## PA 38:2

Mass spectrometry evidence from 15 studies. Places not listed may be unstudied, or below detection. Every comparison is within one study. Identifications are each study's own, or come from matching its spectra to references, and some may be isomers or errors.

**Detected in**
* liver (Mus musculus)	3 studies
* sciatic nerve (Mus musculus)	2 studies
* kidney (Mus musculus)	2 studies
* blood plasma (Homo sapiens)	1 study
* Huh-7 Lok cells (Homo sapiens)	1 study
* adipose stem cells (Homo sapiens)	1 study
* retina (Mus musculus)	1 study
* blood plasma (Mus musculus)	1 study
* cerebral cortex (Mus musculus)	1 study
* skeletal muscle (Mus musculus)	1 study
* RAW264.7 cells (Mus musculus)	1 study
* entorhinal cortex (Mus musculus)	1 study
* primary visual cortex (Mus musculus)	1 study
* CH12 cells (Mus musculus)	1 study
* brain (Mus musculus)	1 study
* spinal cord (Mus musculus)	1 study
* Neuro2A cells (Mus musculus)	1 study
* colon (Rattus norvegicus)	1 study
* intestinal neoplasm (Rattus norvegicus)	1 study

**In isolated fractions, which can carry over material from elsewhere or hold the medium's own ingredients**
* RAW264.7 cells, mitochondria (Mus musculus)	1 study
* RAW264.7 cells, plasma membrane (Mus musculus)	1 study

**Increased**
* plasma membrane isolated from RAW 264.7 mouse macrophage cells | KLA (24 h) vs vehicle | 7× (n=3)

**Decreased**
* brain of Plp1-iCKO-Myrf mice | Cre-positive (Myrf loss) vs Cre-negative, 6 weeks after tamoxifen | 4.3× (n=3)
* brain of Plp1-iCKO-Myrf mice | Cre-positive (Myrf loss) vs Cre-negative, 12 weeks after tamoxifen | 4.5× (n=5)
* brain of Plp1-iCKO-Myrf mice | Cre-positive (Myrf loss) vs Cre-negative, 18 weeks after tamoxifen | 3.4× (n=6)
* brain of Plp1-iCKO-Myrf mice | Cre-positive (Myrf loss) vs Cre-negative, 24 weeks after tamoxifen | 4.3× (n=4)
* spinal cord of Plp1-iCKO-Myrf mice | Cre-positive (Myrf loss) vs Cre-negative, 12 weeks after tamoxifen | 34× (n=5)
* spinal cord of Plp1-iCKO-Myrf mice | Cre-positive (Myrf loss) vs Cre-negative, 18 weeks after tamoxifen | 17× (n=8)
* spinal cord of Plp1-iCKO-Myrf mice | Cre-positive (Myrf loss) vs Cre-negative, 24 weeks after tamoxifen | 11× (n=3)